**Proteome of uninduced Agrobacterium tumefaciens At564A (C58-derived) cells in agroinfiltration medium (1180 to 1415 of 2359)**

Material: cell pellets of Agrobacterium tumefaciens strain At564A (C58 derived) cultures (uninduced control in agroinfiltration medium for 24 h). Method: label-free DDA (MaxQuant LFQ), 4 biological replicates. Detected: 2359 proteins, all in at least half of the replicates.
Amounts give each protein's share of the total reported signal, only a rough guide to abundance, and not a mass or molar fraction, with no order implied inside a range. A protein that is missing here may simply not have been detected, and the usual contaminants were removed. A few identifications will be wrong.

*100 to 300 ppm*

| gene name | protein name |
| --- | --- |
| alr | Alanine racemase, biosynthetic |
| Atu0492 | Alkyl hydroperoxide reductase AhpD |
| Atu0515 | MlaB-like STAS domain-containing protein |
| Atu0702 | Calcium-binding protein, regucalcin |
| Atu0727 | Ferredoxin I |
| Atu0728 | Lectin-like protein BA14k |
| Atu0742 | SnoaL-like domain-containing protein |
| Atu1108 | Lipopolysaccharide export system permease protein |
| Atu1112 | GGDEF domain-containing protein |
| Atu1130 | Dehydrogenase |
| Atu1369 | HIT family protein |
| Atu1516 | Fumarylacetoacetase-like C-terminal domain-containing protein |
| Atu1862 | AAA+ ATPase domain-containing protein |
| Atu1952 | Transcriptional regulator |
| Atu2216 | Xaa-Pro dipeptidase |
| Atu2365 | ABC transporter, substrate binding protein (Amino acid) |
| Atu2462 | Heme utilization cystosolic carrier protein HutX |
| Atu2682 | BAX inhibitor (BI)-1/YccA family protein |
| Atu3212 | ABC transporter, substrate binding protein (Oligopeptide) |
| Atu3362 | Monooxygenase |
| Atu3370 | ABC transporter, membrane spanning protein (Sugar) |
| Atu3372 | ABC transporter, substrate binding protein (Sugar) |
| Atu4047 | Two component sensor kinase/response regulator hybrid |
| Atu4347 | Type VI secretion system amidase effector protein Tae |
| Atu4834 | 6-phosphogluconate dehydrogenase |
| Atu5430 | Uncharacterized protein |
| cfa | Cyclopropane-fatty-acyl-phospholipid synthase |
| cheW | Chemotaxis protein |
| flgE | Flagellar hook protein FlgE |
| hemC | Porphobilinogen deaminase |
| hemN | Coproporphyrinogen-III oxidase |
| impA | Uncharacterized protein |
| malK | ABC transporter, nucleotide binding/ATPase protein (Maltose/maltodextrin) |
| manC | Mannose-1-phosphate guanylyltransferase (GDP) |
| mgsA | Methylglyoxal synthase |
| motD | Chemotaxis MotD protein |
| nadA | Quinolinate synthase |
| nrdE | Ribonucleoside-diphosphate reductase |
| pdxJ | Pyridoxine 5'-phosphate synthase |
| proV | ABC transporter, nucleotide binding/ATPase protein (Proline/glycine betaine) |
| rutA | Pyrimidine monooxygenase RutA |
| trmB | tRNA (guanine-N(7)-)-methyltransferase |
| trmD | tRNA (guanine-N(1)-)-methyltransferase |
| ubiE | Ubiquinone/menaquinone biosynthesis C-methyltransferase UbiE |
| ureC | Urease subunit alpha |
| ureE | Urease accessory protein UreE |

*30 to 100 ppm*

| gene | name |
| --- | --- |
| aau3 | Uncharacterized protein |
| actR | Two component response regulator |
| ade1 | Adenine deaminase 1 |
| ampC | Beta-lactamase |
| arsC | Arsenate reductase |
| arsH | Arsenical resistance protein |
| Atu0013 | NAD(P)H-flavin oxidoreductase |
| Atu0046 | DUF1402 family protein |
| Atu0127 | ABC transporter, nucleotide binding/ATPase protein (Sugar/ribonucleotide) |
| Atu0157 | ABC transporter, substrate binding protein |
| Atu0170 | Phosphonate metabolism protein |
| Atu0199 | ABC transporter, substrate binding protein (Proline/glycine/betaine) |
| Atu0253 | Palmitoyl-protein thioesterase ABHD10, mitochondrial |
| Atu0265 | Hydrolase |
| Atu0286 | Imelysin-like domain-containing protein |
| Atu0378 | Hydrolase |
| Atu0418 | ADP-polyphosphate phosphotransferase |
| Atu0619 | Exopolyphosphatase |
| Atu0641 | LemA family protein |
| Atu0733 | Enoyl-CoA hydratase/isomerase |
| Atu0735 | Uncharacterized RNA methyltransferase Atu0735 |
| Atu0784 | Sensor domain-containing phosphodiesterase |
| Atu0820 | ABC transporter, substrate binding protein (Sulfate) |
| Atu0894 | ABC transporter, membrane spanning protein |
| Atu1013 | Ferredoxin reductase |
| Atu1066 | Cytokinin riboside 5-monophosphate phosphoribohydrolase |
| Atu1136 | Reductase |
| Atu1143 | Hda lid domain-containing protein |
| Atu1250 | CoA-binding domain-containing protein |
| Atu1273 | Uncharacterized protein |
| Atu1316 | Putative pre-16S rRNA nuclease |
| Atu1349 | HPt domain-containing protein |
| Atu1368 | DUF1989 domain-containing protein |
| Atu1373 | ATP-binding protein |
| Atu1509 | CBS domain-containing protein |
| Atu1544 | DUF599 domain-containing protein |
| Atu1554 | Lipoprotein |
| Atu1578 | ABC transporter, membrane spanning protein (Amino acid) |
| Atu1579 | ABC transporter, membrane spanning protein (Amino acid) |
| Atu1694 | Gamma-butyrobetaine hydroxylase-like N-terminal domain-containing protein |
| Atu1709 | Beta-N-acetylhexosaminidase |
| Atu1712 | Deoxyguanosinetriphosphate triphosphohydrolase-like protein |
| Atu1758 | DUF1489 domain-containing protein |
| Atu1781 | Uncharacterized protein |
| Atu1792 | ABC transporter, nucleotide binding/ATPase protein (Sugar) |
| Atu1999 | NAD(P)-binding domain-containing protein |
| Atu2026 | Exodeoxyribonuclease V |
| Atu2052 | AsmA domain-containing protein |
| Atu2076 | CREA protein |
| Atu2132 | DUF4432 domain-containing protein |
| Atu2287 | Outer membrane heme receptor |
| Atu2307 | Monooxygenase |
| Atu2328 | Chitooligosaccharide deacetylase |
| Atu2426 | ABC transporter, membrane spanning protein (Branched chain amino acid) |
| Atu2437 | N-acetyltransferase domain-containing protein |
| Atu2439 | DUF1134 domain-containing protein |
| Atu2510 | Aminopeptidase |
| Atu2512 | Transcriptional regulator, LysR family |
| Atu2586 | ABC transporter, nucleotide binding/ATPase protein (Oligopeptide) |
| Atu2604 | Oxidoreductase |
| Atu2630 | DUF2867 domain-containing protein |
| Atu2640 | Cell division protein ZapE |
| Atu2681 | ABC3 transporter permease C-terminal domain-containing protein |
| Atu2767 | MFS transporter |
| Atu3074 | Short chain dehydrogenase |
| Atu3144 | Transcriptional regulator, GntR family |
| Atu3227 | Transcriptional regulator, AraC family |
| Atu3234 | NAD binding oxidoreductase |
| Atu3311 | Phosphomannose isomerase |
| Atu3354 | Pyrroloquinoline-quinone-dependent quinate dehydrogenase |
| Atu3517 | Acetyltransferase |
| Atu3586 | Propionyl-CoA carboxylase |
| Atu3673 | Siderophore biosynthesis protein |
| Atu3680 | Putative siderophore biosynthesis protein |
| Atu3682 | Non-ribosomal peptide synthetase, siderophore biosynthesis protein |
| Atu3796 | Efflux protein |
| Atu3827 | Transcriptional regulator, LysR family |
| Atu3927 | D-serine dehydratase-like domain-containing protein |
| Atu3967 | ABC transporter, substrate binding protein (Sugar) |
| Atu4019 | Two component response regulator |
| Atu4088 | HTH-type transcriptional regulator |
| Atu4178 | M23ase beta-sheet core domain-containing protein |
| Atu4350 | Novel toxin 15 domain-containing protein |
| Atu4370 | ABC transporter, nucleotide binding/ATPase protein (Sugar) |
| Atu4374 | Xylose isomerase-like TIM barrel domain-containing protein |
| Atu4377 | Oxidoreductase |
| Atu4378 | Twin-arginine translocation pathway signal |
| Atu4421 | ABC transporter, substrate binding protein (Spermidine/putrescine) |
| Atu4466 | Oxidoreductase |
| Atu4496 | Acetyltransferase |
| Atu4507 | Dehydrogenase |
| Atu4521 | Transcriptional regulator, AraC family |
| Atu4567 | Transcriptional regulator, ROK family |
| Atu4599 | Transcriptional regulator, IclR family |
| Atu4613 | Glycosyltransferase |
| Atu4678 | ABC transporter, substrate binding protein (Amino acid) |
| Atu5089 | Cache domain-containing protein |
| Atu5391 | NAD/NADP dependent oxidoreductase |
| Atu5443 | Transcriptional regulator, TetR family |
| Atu5475 | VOC domain-containing protein |
| Atu8191 | Cell division protein ZapA |
| Atu8192 | Tropomyosin |
| bgl | Beta-glucosidase |
| birA | BirA bifunctional protein |
| caiB | Succinate--glutarate CoA-transferase |
| cbiC | Precorrin-8X methylmutase |
| ccmE | Cytochrome c-type biogenesis protein CcmE |
| chvG | Sensor protein ChvG |
| coaD | Phosphopantetheine adenylyltransferase |
| cobI | Precorrin-2 C20 methyltransferase |
| cobN | Cobaltochelatase subunit |
| ctrA | Two component response regulator |
| cutC | PF03932 family protein CutC |
| cydC | ABC transporter, nucleotide binding/ATPase protein |
| cysD | O-acetylhomoserine sulfhydrylase |
| cysN | Sulfate adenylyltransferase subunit 1 |
| dapA | Dihydrodipicolinate synthase |
| dhaL | Aldehyde dehydrogenase |
| dnaA | Chromosomal replication initiator protein DnaA |
| dnaX | DNA polymerase III subunit gamma/tau |
| dppB | ABC transporter, membrane spanning protein (Dipeptide) |
| dxr | 1-deoxy-D-xylulose 5-phosphate reductoisomerase |
| dxs | 1-deoxy-D-xylulose-5-phosphate synthase |
| engB | Probable GTP-binding protein EngB |
| exbB | Biopolymer transport protein |
| exoL | Succinoglycan biosynthesis protein |
| exoW | Succinoglycan biosynthesis protein |
| fdhA | Glutathione-independent formaldehyde dehydrogenase |
| fhuC | ABC transporter, nucleotide binding/ATPase protein (Ferrichrome) |
| flaD | Flagellin |
| fliM | Flagellar motor switch protein FliM |
| folB | 7,8-dihydroneopterin aldolase |
| ftsK | DNA translocase FtsK |
| gguB | ABC transporter, membrane spanning protein (Sugar) |
| glf | UDP-galactopyranose mutase |
| glpD | Glycerol-3-phosphate dehydrogenase |
| glpR | Transcriptional regulator, DeoR family |
| gumB | Polysaccharide export protein |
| hemF | Oxygen-dependent coproporphyrinogen-III oxidase |
| hisE | Phosphoribosyl-ATP pyrophosphatase |
| hspC | Small heat shock protein |
| ialB | Invasion associated locus B |
| ilvI | Acetolactate synthase |
| iolB | Uncharacterized protein |
| ispDF | Bifunctional enzyme IspD/IspF |
| ispH | 4-hydroxy-3-methylbut-2-enyl diphosphate reductase |
| kdgF | Pectin degradation protein |
| kdgK | 2-dehydro-3-deoxygluconokinase |
| kdtA | 3-deoxy-D-manno-octulosonic acid transferase-like protein |
| kefA | Potassium efflux system KEFA |
| lnt | Apolipoprotein N-acyltransferase |
| lolD | Lipoprotein-releasing system ATP-binding protein LolD |
| lonD | ATP-dependent protease LA 2 |
| lpcC | Lipopolysaccharide core biosynthesis mannosyltransferase |
| lpiA | Protein regulated by acid pH |
| maf2 | Nucleoside triphosphate pyrophosphatase |
| mfd | Transcription-repair-coupling factor |
| mgtE | Magnesium transporter MgtE |
| minC | Probable septum site-determining protein MinC |
| modA | ABC transporter, substrate binding protein (Molybdate) |
| mutM | Formamidopyrimidine-DNA glycosylase |
| ndvA | Beta-(1-->2)glucan export ATP-binding/permease protein NdvA |
| ntrY | Two component sensor kinase |
| omp10 | Outer membrane lipoprotein omp10 homolog |
| parA | Chromosome partitioning protein |
| pdxK | Pyridoxal kinase |
| pfpI | Proteinase |
| phzC | Phenazine biosynthesis protein |
| pit | Phosphate transporter |
| pncB | Nicotinate phosphoribosyltransferase |
| prfC | Peptide chain release factor 3 |
| proB | Glutamate 5-kinase |
| pssB | 3(2),5-bisphosphate nucleotidase CysQ |
| purK | N5-carboxyaminoimidazole ribonucleotide synthase |
| queA | S-adenosylmethionine:tRNA ribosyltransferase-isomerase |
| ragA | Two component response regulator |
| rcdB | Curdlan synthesis protein |
| recJ | Single-stranded-DNA-specific exonuclease |
| rlmN | Dual-specificity RNA methyltransferase RlmN |
| rppH | RNA pyrophosphohydrolase |
| rsmH | Ribosomal RNA small subunit methyltransferase H |
| strB | Streptomycin resistance protein |
| thyA | Thymidylate synthase |
| tmk | Thymidylate kinase |
| tphA | MFS permease |
| trhO | tRNA uridine(34) hydroxylase |
| trpF | N-(5'-phosphoribosyl)anthranilate isomerase |
| ureA | Urease subunit gamma |
| uvrC | UvrABC system protein C |
| xdhA | Xanthine dehydrogenase |